# Mup3 (Major urinary protein 3) in Mus musculus

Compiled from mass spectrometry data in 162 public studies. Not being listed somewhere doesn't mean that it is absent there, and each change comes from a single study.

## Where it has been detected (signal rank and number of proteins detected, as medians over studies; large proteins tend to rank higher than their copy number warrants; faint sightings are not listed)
urine; no. 4 of 500 (8 studies, middle half 3 to 7)
saliva; no. 180 of 2700 (1 study)
efferent mesenteric lymph; no. 130 of 350 (1 study)
blood plasma; no. 150 of 470 (12 studies, middle half 130 to 230)
cerebrospinal fluid; no. 250 of 1100 (7 studies, 87 to 740)
blood plasma (Mus musculus with Candida albicans); no. 170 of 450 (1 study)
afferent mesenteric lymph; no. 150 of 330 (1 study)
blood serum; no. 200 of 520 (5 studies, 140 to 290)
liver; no. 700 of 4800 (80 studies, middle half 410 to 1100)
hepatocytes; no. 840 of 5300 (4 studies, 96 to 4000)
tear fluid; no. 560 of 1300 (2 studies, 62 to 1100)
synovial fluid; no. 720 of 2000 (1 study)
subcutaneous white adipose tissue; no. 1300 of 6100 (3 studies, 1000 to 1400)
gonadal adipose tissue; no. 1400 of 6400 (1 study)
kidney tubules; no. 1700 of 6100 (2 studies, 1400 to 1900)
bronchoalveolar lavage fluid; no. 980 of 1900 (2 studies, 370 to 1600)
soleus muscle; no. 1400 of 3700 (2 studies, 1000 to 1800)
primary hepatocytes; no. 1700 of 4900 (2 studies, 210 to 3100)
epididymal white adipose tissue; no. 2100 of 6200 (3 studies, 1500 to 4300)
adipose tissue; no. 2200 of 6500 (1 study)
stomach; no. 2500 of 7100 (1 study)
brown adipose tissue; no. 2100 of 5200 (2 studies, 1900 to 2200)
sciatic nerve; no. 2600 of 7200 (3 studies, 1600 to 3400)
kidney; no. 2400 of 5800 (14 studies, middle half 1100 to 2800)
skeletal muscle; no. 2100 of 3800 (3 studies, 1500 to 3100)
kidney glomerulus; no. 3400 of 8800 (1 study)
right atrium; no. 2900 of 5500 (1 study)
left atrium; no. 3000 of 5500 (1 study)
heart; no. 2900 of 4700 (3 studies, 1900 to 3800)
neuroblastoma tumor; no. 4300 of 8200 (2 studies, 3800 to 4800)
left ventricle; no. 3500 of 5200 (2 studies, 3300 to 3700)
right ventricle; no. 3500 of 5100 (1 study)
diaphragm; no. 4100 of 6100 (1 study)
liver sinusoidal endothelial cells; no. 4400 of 6500 (1 study)

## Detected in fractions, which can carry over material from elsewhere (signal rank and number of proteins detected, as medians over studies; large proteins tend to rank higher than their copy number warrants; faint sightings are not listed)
blood serum, VLDL; no. 27 of 960 (1 study)
primary hepatocytes, culture medium; no. 53 of 2900 (1 study)
blood serum, LDL; no. 40 of 400 (1 study)
blood serum, HDL; no. 76 of 610 (1 study)
blood serum, depleted of abundant proteins; no. 110 of 680 (2 studies, 95 to 130)
reprogrammed hepatocytes, culture medium; no. 180 of 1700 (1 study)
blood serum, glycoprotein enrichment; no. 140 of 600 (1 study)
hepatocytes, culture medium; no. 260 of 1400 (1 study)
liver, mitochondria; no. 370 of 2300 (4 studies, 320 to 440)
liver, cytoplasm; no. 810 of 6600 (1 study)
liver, membranes; no. 830 of 3500 (1 study)

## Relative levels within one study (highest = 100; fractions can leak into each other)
liver 100, kidney 15, brain 12
liver 100, kidney 17, brain 10
liver 100, kidney 21, subcutaneous white adipose tissue 10, skeletal muscle 10, down to stomach 5

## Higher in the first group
kidney of adult mice | unilateral ureteral obstruction vs sham operation | 43x (n=5)
kidney of male mice | ischemia-reperfusion injury vs sham, both on control diet | 17x (n=3)
kidney of male mice | ischemia-reperfusion injury vs sham, both on methionine-deprived diet | 6.3x (n=3)
kidney of mice with hepatocyte-specific Uox deletion and control mice | liver-specific Uox knockout vs control | 6.1x (n=6)
liver of male C57BL/6 mice | NPLC0393 vs no NPLC0393, both with CCl4 | 2x (n=3)
liver of C57BL/6J mice | 4 weeks vs 1 week of age | quantified only in 4 weeks (n=10)
cytoplasmic fraction of livers from 3-month-old C57BL/6 mice | p62 S351A knock-in vs p62 wild type, both with hepatocyte Atg7 knockout | 30x
cytoplasmic fraction of livers from 3-month-old C57BL/6 mice | p62 T352A knock-in vs p62 wild type, both with hepatocyte Atg7 knockout | 31x
lung of adult C57BL/6J mice | bleomycin (21 days) vs PBS, in wild type | 1.5x (n=3)

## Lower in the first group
blood plasma of male C57BL/6J mice | high-fat diet vs chow diet, both without exercise | 1.7x (n=11)
blood plasma of C57BL/6 (Black) mice | 5 days after Trypanosoma brucei brucei infection vs before infection, in control Black mice | 5.1x (n=4)
blood plasma of haptoglobin-knockout mice | 5 days after Trypanosoma brucei brucei infection vs before infection, in haptoglobin-knockout mice | 6.2x (n=4)
blood plasma of C57BL/6 (Black) mice | 12 days after Trypanosoma brucei brucei infection vs before infection, in control Black mice | 3.5x (n=3)
blood plasma of haptoglobin-knockout mice | 12 days after Trypanosoma brucei brucei infection vs before infection, in haptoglobin-knockout mice | 5.2x (n=3)
small-protein-enriched blood plasma of male C57BL/6J mice | cold (5 °C) vs thermoneutral (30 °C), 3 weeks | 1.8x (n=8)
blood serum of adult male C57BL/6JCrl mice | adenine-induced chronic kidney disease vs control diet, both vehicle-treated | 4.2x (n=5)
conditioned medium (secretome) of cultured wild-type mouse hepatocytes | TGFB1 vs untreated, in wild-type hepatocytes | 1.6x (n=4)
kidney of male mice | methionine-deprived diet vs control diet, both after ischemia-reperfusion injury | 4.5x (n=3)
mitochondria isolated from liver of adult C3H/HeJ mice | DEN-induced tumor vs saline-treated liver | 3.1x (n=8)
mitochondria isolated from liver of adult C3H/HeJ mice | DEN-induced tumor vs nontumor tissue of DEN-treated mice | 3x (n=9)
livers of 5-week-old HyD-LIR flox/flox mice | hepatocyte-specific HyD-LIR-Venus expression (Alb-Cre) vs HyD-LIR flox/flox control without Cre | 5.5x
liver of C57BL/6N-background mice | Apc/Smad4 intestinal cancer cachexia vs wild-type littermates, females | 1.4x (n=2)
liver of C57BL/6N-background mice | Apc/Smad4 intestinal cancer cachexia vs wild-type littermates, males | 2.7x (n=2)
liver of BALB/c nude mice | SEKI melanoma xenograft cachexia vs tumour-free controls, females | 1.7x (n=2)
liver of BALB/c nude mice | SEKI melanoma xenograft cachexia vs tumour-free controls, males | 3x (n=2)
liver of male C57BL/6 mice | CCl4 vs olive oil control | 2.7x (n=3)
livers of adult female mice after 24 h fasting | hepatocyte Tsc1 knockout vs wild type | 1.6x (n=4)
livers of adult female mice after 24 h fasting | hepatocyte Tsc1 knockout with RagA GTP vs wild type | 3.1x (n=4)
liver of mice | advanced NASH (fibrotic) vs normal | 1.7x (n=8)
liver of adult male B6129SF1/J mice | Western diet with sugar water vs low-fat control diet | 3.7x (n=10)
liver of Ldlr-deficient mice | high-fat diet vs regular chow diet, 3 months | 7.6x (n=6)
liver of Ldlr-deficient mice | high-fat diet vs regular chow diet, 6 months | 6.4x (n=6)
cytoplasmic fraction of livers from 3-month-old C57BL/6 mice | hepatocyte-specific Atg7 knockout vs control | 29x
liver of adult male CD2F1 mice | C26 tumour-bearing cachexia vs PBS control, both vehicle-treated | 4.8x (n=4)
liver of mice | long-acting glucagon analogue vs vehicle, chow diet | 3.1x (n=4)
liver of mice | high-fat diet vs normal chow diet | 2.1x (n=8)
lung of adult C57BL/6J mice | Adh5 knockout vs wild type, both bleomycin-treated | 1.6x (n=3)
primary hepatocytes isolated from liver of adult male C57BL/6NTac mice and 2D-cultured vs liver of adult male C57BL/6NTac mice | 24 h 2D culture of primary hepatocytes vs whole liver | 1.6x (n=8)
tears of adult female mice | corneal abrasion (18 h) vs basal, in Pax6+/+ mice | 1.7x (n=5)
urine of mice | 2 weeks of hormone pellet vs before treatment | 2.8x (n=8)
urine of mice | 4 weeks of hormone pellet vs before treatment | 3.9x (n=8)
urine of mice | 8 weeks of hormone pellet vs before treatment | 4.2x (n=8)

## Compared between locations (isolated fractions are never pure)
Mus musculus | kidney vs brain | 1.6x higher (n=2)
Mus musculus nuclear extract | kidney vs liver, ZT4 | 1.9x higher (n=3)
Mus musculus | liver vs brain | 8.6x higher (n=2)
Mus musculus liver | pericentric heterochromatin vs whole nuclei, liver | quantified only in liver nuclei (n=3)
Mus musculus | liver vs brain | 9.9x higher (n=2)
Mus musculus nuclear extract | lung vs liver, ZT7 | quantified only in Liver ZT7 (n=3)
Mus musculus nuclear extract | lung vs liver, ZT10 | quantified only in Liver ZT10 (n=3)
heart tissue of mice | right atrium vs right ventricle | 1.8x higher (n=3)